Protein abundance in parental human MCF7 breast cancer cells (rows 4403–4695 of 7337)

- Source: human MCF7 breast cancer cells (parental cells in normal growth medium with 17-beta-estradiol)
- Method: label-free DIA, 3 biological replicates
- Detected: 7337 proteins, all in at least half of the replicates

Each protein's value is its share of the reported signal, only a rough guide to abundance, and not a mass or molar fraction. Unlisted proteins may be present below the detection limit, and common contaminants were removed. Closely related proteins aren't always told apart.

| Rank | Symbol | Share (ppm) |
| --- | --- | --- |
| 4403 | LAMTOR5 | 15 |
| 4404 | TASOR2 | 15 |
| 4405 | NKAP | 15 |
| 4406 | FLCN | 15 |
| 4407 | ASCC1 | 15 |
| 4408 | FAM83G | 15 |
| 4409 | PDRG1 | 15 |
| 4410 | NMRAL1 | 15 |
| 4411 | LGALS8 | 15 |
| 4412 | DCP1A | 15 |
| 4413 | H3C15 | 15 |
| 4414 | TARBP1 | 15 |
| 4415 | ZFTRAF1 | 15 |
| 4416 | TRAPPC9 | 15 |
| 4417 | PGM5 | 15 |
| 4418 | NXT1 | 15 |
| 4419 | URM1 | 15 |
| 4420 | NSD1 | 15 |
| 4421 | NRF1 | 15 |
| 4422 | HOMER1 | 15 |
| 4423 | GEMIN6 | 15 |
| 4424 | KBTBD6 | 15 |
| 4425 | DTNBP1 | 15 |
| 4426 | CRTAP | 15 |
| 4427 | KIAA0319L | 15 |
| 4428 | MT-ATP8 | 15 |
| 4429 | DTD2 | 15 |
| 4430 | CTTNBP2NL | 15 |
| 4431 | CREB1 | 15 |
| 4432 | GPR107 | 15 |
| 4433 | PPM1D | 15 |
| 4434 | TTK | 15 |
| 4435 | GLMN | 15 |
| 4436 | ITCH | 15 |
| 4437 | ITSN2 | 15 |
| 4438 | DSCC1 | 15 |
| 4439 | SLC66A3 | 15 |
| 4440 | WASH3P/WASH2P | 15 |
| 4441 | RNF7 | 15 |
| 4442 | PTTG1IP | 15 |
| 4443 | PITPNC1 | 15 |
| 4444 | PAN3 | 15 |
| 4445 | CHID1 | 15 |
| 4446 | SRSF4 | 15 |
| 4447 | XYLT2 | 15 |
| 4448 | PODXL | 15 |
| 4449 | TRABD | 15 |
| 4450 | TLN2 | 15 |
| 4451 | NT5C | 15 |
| 4452 | NDUFAF1 | 15 |
| 4453 | PHF2 | 15 |
| 4454 | DCAF5 | 15 |
| 4455 | C15orf40 | 15 |
| 4456 | MIB1 | 15 |
| 4457 | STAT5B | 15 |
| 4458 | ZFYVE16 | 15 |
| 4459 | ARID1B | 15 |
| 4460 | SMC6 | 15 |
| 4461 | GPN3 | 15 |
| 4462 | SVIP | 15 |
| 4463 | ATRAID | 15 |
| 4464 | HSD17B7 | 15 |
| 4465 | FADS1 | 15 |
| 4466 | WDR41 | 15 |
| 4467 | AKAP13 | 15 |
| 4468 | NCAM2 | 15 |
| 4469 | DSG2 | 15 |
| 4470 | FAM204A | 15 |
| 4471 | MAPRE3 | 15 |
| 4472 | APBB2 | 15 |
| 4473 | POLR1F | 15 |
| 4474 | NOL8 | 15 |
| 4475 | HIRA | 15 |
| 4476 | ZNHIT2 | 15 |
| 4477 | DDHD1 | 15 |
| 4478 | AKAP10 | 15 |
| 4479 | FPGS | 15 |
| 4480 | CLCN7 | 14 |
| 4481 | GET1 | 14 |
| 4482 | EXOC6 | 14 |
| 4483 | ZSWIM8 | 14 |
| 4484 | RCOR3 | 14 |
| 4485 | FAM3A | 14 |
| 4486 | EEF2K | 14 |
| 4487 | USP34 | 14 |
| 4488 | THAP12 | 14 |
| 4489 | HDAC3 | 14 |
| 4490 | VPS72 | 14 |
| 4491 | DGKE | 14 |
| 4492 | NUDT14 | 14 |
| 4493 | KCT2 | 14 |
| 4494 | DGKH | 14 |
| 4495 | DVL2 | 14 |
| 4496 | CNOT11 | 14 |
| 4497 | POLR2D | 14 |
| 4498 | CARD19 | 14 |
| 4499 | NDC80 | 14 |
| 4500 | RABGEF1 | 14 |
| 4501 | AP5Z1 | 14 |
| 4502 | BLTP2 | 14 |
| 4503 | GIT2 | 14 |
| 4504 | CARMIL1 | 14 |
| 4505 | PADI2 | 14 |
| 4506 | RPS6KA5 | 14 |
| 4507 | C5orf24 | 14 |
| 4508 | NDST1 | 14 |
| 4509 | LATS1 | 14 |
| 4510 | PDSS2 | 14 |
| 4511 | CIC | 14 |
| 4512 | ZMIZ1 | 14 |
| 4513 | MAP2K4 | 14 |
| 4514 | NEURL4 | 14 |
| 4515 | PHC2 | 14 |
| 4516 | ENOSF1 | 14 |
| 4517 | ARMC9 | 14 |
| 4518 | EPHB4 | 14 |
| 4519 | LMCD1 | 14 |
| 4520 | PPT2 | 14 |
| 4521 | MSRA | 14 |
| 4522 | ABCC1 | 14 |
| 4523 | GEMIN7 | 14 |
| 4524 | CHAF1A | 14 |
| 4525 | RIN1 | 14 |
| 4526 | TEPSIN | 14 |
| 4527 | CCDC88C | 14 |
| 4528 | EEF1AKMT1 | 14 |
| 4529 | ABCB8 | 14 |
| 4530 | ZYG11B | 14 |
| 4531 | TFB1M | 14 |
| 4532 | CHD2 | 14 |
| 4533 | AVEN | 14 |
| 4534 | GEMIN8 | 14 |
| 4535 | SMC5 | 14 |
| 4536 | TRAPPC11 | 14 |
| 4537 | WDR37 | 14 |
| 4538 | GTPBP3 | 14 |
| 4539 | NCBP2AS2 | 14 |
| 4540 | KRAS | 14 |
| 4541 | SLC35F6 | 14 |
| 4542 | AGRN | 14 |
| 4543 | PTDSS2 | 14 |
| 4544 | MPP7 | 14 |
| 4545 | MOSPD2 | 14 |
| 4546 | ZMYM4 | 14 |
| 4547 | TUBGCP3 | 14 |
| 4548 | RPTOR | 14 |
| 4549 | SPDL1 | 14 |
| 4550 | CDYL | 14 |
| 4551 | RMI2 | 14 |
| 4552 | CCNA2 | 14 |
| 4553 | REPS1 | 14 |
| 4554 | HDDC3 | 14 |
| 4555 | HDAC6 | 14 |
| 4556 | ARHGEF5 | 14 |
| 4557 | SCRN2 | 14 |
| 4558 | NDC1 | 14 |
| 4559 | FBXO4 | 14 |
| 4560 | MTMR1 | 14 |
| 4561 | ZNF280D | 14 |
| 4562 | NHEJ1 | 14 |
| 4563 | CIB1 | 14 |
| 4564 | DIPK2A | 14 |
| 4565 | NDUFAF7 | 14 |
| 4566 | HSBP1 | 14 |
| 4567 | PATJ | 14 |
| 4568 | PPP1R37 | 14 |
| 4569 | CHTF18 | 14 |
| 4570 | LAMB1 | 14 |
| 4571 | MRPL52 | 14 |
| 4572 | SMARCAD1 | 14 |
| 4573 | PXDN | 14 |
| 4574 | LENG9 | 14 |
| 4575 | TMEM131 | 14 |
| 4576 | TONSL | 14 |
| 4577 | THBS1 | 14 |
| 4578 | DCAKD | 14 |
| 4579 | PNMA1 | 14 |
| 4580 | CNOT6 | 14 |
| 4581 | STEEP1 | 14 |
| 4582 | SDE2 | 14 |
| 4583 | DCP2 | 14 |
| 4584 | ADAM15 | 14 |
| 4585 | C2orf76 | 14 |
| 4586 | SUN2 | 14 |
| 4587 | P4HTM | 14 |
| 4588 | OSTM1 | 14 |
| 4589 | TRADD | 14 |
| 4590 | EPB41L1 | 14 |
| 4591 | LONP2 | 14 |
| 4592 | IKBIP | 14 |
| 4593 | ZNF579 | 14 |
| 4594 | POGLUT1 | 14 |
| 4595 | NCOR1 | 14 |
| 4596 | SRBD1 | 14 |
| 4597 | RFX1 | 14 |
| 4598 | LYRM2 | 14 |
| 4599 | DDR1 | 14 |
| 4600 | FYTTD1 | 14 |
| 4601 | SMG9 | 14 |
| 4602 | PAPSS2 | 13 |
| 4603 | CLDN3 | 13 |
| 4604 | KIF20B | 13 |
| 4605 | CDK5RAP1 | 13 |
| 4606 | SEZ6L2 | 13 |
| 4607 | RBFA | 13 |
| 4608 | TMEM209 | 13 |
| 4609 | ZDHHC13 | 13 |
| 4610 | BRWD1 | 13 |
| 4611 | ELF1 | 13 |
| 4612 | UBAP1 | 13 |
| 4613 | CHUK | 13 |
| 4614 | MTFR1 | 13 |
| 4615 | IFI35 | 13 |
| 4616 | GAMT | 13 |
| 4617 | RNF185 | 13 |
| 4618 | DIAPH2 | 13 |
| 4619 | NEO1 | 13 |
| 4620 | BRPF1 | 13 |
| 4621 | KAT2A | 13 |
| 4622 | SAC3D1 | 13 |
| 4623 | STXBP1 | 13 |
| 4624 | MARS2 | 13 |
| 4625 | NFIC | 13 |
| 4626 | SCAF1 | 13 |
| 4627 | EDRF1 | 13 |
| 4628 | HUS1 | 13 |
| 4629 | PRKAB1 | 13 |
| 4630 | UBP1 | 13 |
| 4631 | TRIM65 | 13 |
| 4632 | SEC14L1 | 13 |
| 4633 | MSH3 | 13 |
| 4634 | ADD1 | 13 |
| 4635 | TRAFD1 | 13 |
| 4636 | PXMP2 | 13 |
| 4637 | YIF1A | 13 |
| 4638 | REPIN1 | 13 |
| 4639 | TSPO | 13 |
| 4640 | FREM2 | 13 |
| 4641 | NIPBL | 13 |
| 4642 | TMEM223 | 13 |
| 4643 | MEAF6 | 13 |
| 4644 | COQ9 | 13 |
| 4645 | ESPN | 13 |
| 4646 | CBLL1 | 13 |
| 4647 | VPS52 | 13 |
| 4648 | NMRK1 | 13 |
| 4649 | SIGIRR | 13 |
| 4650 | NKIRAS2 | 13 |
| 4651 | FAM210A | 13 |
| 4652 | POGLUT3 | 13 |
| 4653 | PPP1R21 | 13 |
| 4654 | CHD1 | 13 |
| 4655 | PSME3IP1 | 13 |
| 4656 | P3H1 | 13 |
| 4657 | PEX14 | 13 |
| 4658 | MIF4GD | 13 |
| 4659 | MFF | 13 |
| 4660 | EIF4ENIF1 | 13 |
| 4661 | TSC22D4 | 13 |
| 4662 | OXR1 | 13 |
| 4663 | ABCB10 | 13 |
| 4664 | BASP1 | 13 |
| 4665 | SLC25A32 | 13 |
| 4666 | FOXK2 | 13 |
| 4667 | SLC39A14 | 13 |
| 4668 | MAPK13 | 13 |
| 4669 | TRIM3 | 13 |
| 4670 | SAMD4B | 13 |
| 4671 | USP53 | 13 |
| 4672 | FANCA | 13 |
| 4673 | GON7 | 13 |
| 4674 | CD109 | 13 |
| 4675 | ERI1 | 13 |
| 4676 | EEF1AKMT2 | 13 |
| 4677 | NR2F6 | 13 |
| 4678 | RIPK2 | 13 |
| 4679 | CCDC134 | 13 |
| 4680 | EYA3 | 13 |
| 4681 | TOE1 | 13 |
| 4682 | GOLIM4 | 13 |
| 4683 | MACF1 | 13 |
| 4684 | ATG13 | 13 |
| 4685 | PARP12 | 13 |
| 4686 | HPS6 | 13 |
| 4687 | MPZL1 | 13 |
| 4688 | NDRG1 | 13 |
| 4689 | SCLY | 13 |
| 4690 | RUSF1 | 13 |
| 4691 | CEP41 | 13 |
| 4692 | CEP170 | 13 |
| 4693 | RNF25 | 13 |
| 4694 | PLGRKT | 13 |
| 4695 | SYNRG | 13 |